# I79_006608 (Mesencephalic astrocyte-derived neurotrophic factor), Cricetulus griseus

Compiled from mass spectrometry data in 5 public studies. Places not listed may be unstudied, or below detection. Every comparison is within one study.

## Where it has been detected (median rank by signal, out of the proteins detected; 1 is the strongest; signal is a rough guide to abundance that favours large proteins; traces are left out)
CHO-K1GS cells: no. 230 of 4700 (1 study)
CHO-K1 cells: no. 1200 of 4400 (3 studies, 320 to 1300)
V79 cells: no. 1000 of 2200 (1 study)

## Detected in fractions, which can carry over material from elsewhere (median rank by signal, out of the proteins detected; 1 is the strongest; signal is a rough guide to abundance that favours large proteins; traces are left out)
CHO cells, subcellular fractions pooled: no. 280 of 4600 (1 study)